Arabidopsis thaliana LACS8, Long chain acyl-CoA synthetase 8 [Q9SJD4]

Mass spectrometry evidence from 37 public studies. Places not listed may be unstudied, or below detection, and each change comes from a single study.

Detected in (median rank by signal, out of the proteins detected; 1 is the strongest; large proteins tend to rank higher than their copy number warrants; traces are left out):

• cell suspension culture; rank 440 of 4800 (1 study)
• seed; rank 1000 of 7800 (1 study)
• mature pollen; rank 970 of 3700 (1 study)
• leaf epidermis; rank 1000 of 3700 (1 study)
• leaf epidermis (Arabidopsis thaliana with Fusarium graminearum); rank 1200 of 3600 (1 study)
• root; rank 1600 of 5700 (6 studies, 1300 to 1900)
• leaf; rank 1400 of 3200 (6 studies, 930 to 2200)
• cultured cells; rank 2000 of 5100 (2 studies, 700 to 3200)
• shoot; rank 2400 of 5200 (4 studies, 2100 to 3000)
• dry seed; rank 1800 of 2800 (1 study)
• rosette; rank 2400 of 4600 (2 studies, 2300 to 2600)
• seedling; rank 2400 of 4000 (7 studies, 1700 to 2700)
• whole plant; rank 3100 of 5500 (4 studies, 1100 to 5500)

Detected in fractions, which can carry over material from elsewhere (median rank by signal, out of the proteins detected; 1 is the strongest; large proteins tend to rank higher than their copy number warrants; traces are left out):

• chloroplasts; rank 400 of 3700 (1 study)
• seed, polysomes; rank 1500 of 5300 (1 study)
• seed, monosomes; rank 1900 of 6300 (1 study)

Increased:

• 300 mM mannitol vs control, 24 h — roots of Arabidopsis thaliana Col-0 seedlings — 1.7x (n=4)
• 72 h white light vs 0 h (etiolated) — whole seedlings of Arabidopsis thaliana Col-0 grown 3 days in the dark — 3.5x (n=3)
• 96 h white light vs 0 h (etiolated) — whole seedlings of Arabidopsis thaliana Col-0 grown 3 days in the dark — 2.1x (n=3)
• 150 mM NaCl for 2 days vs untreated, in Col-0 — seedlings of Arabidopsis thaliana Col-0 — 3.3x (n=3)
• snap33-1 mutant vs wild type — 12-day-old Arabidopsis thaliana seedlings — 1.5x (n=3)
• var1-1 mutant vs wild type, under cold stress at 12 °C — whole Arabidopsis thaliana plants — 1.5x (n=3)
• nitrogen starvation vs control with nitrogen, in atg5 knockout — Arabidopsis thaliana plants — 1.8x (n=4)

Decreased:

• proUBQ10::sfGFP-MfnG (OMY-producing) vs wild type — roots of 14-day-old Arabidopsis thaliana seedlings grown on MS Gelzan plates — 1.6x (n=3)

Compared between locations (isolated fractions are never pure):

• purified trichomes vs trichome-depleted leaf — Arabidopsis thaliana — 4.7x higher (n=4)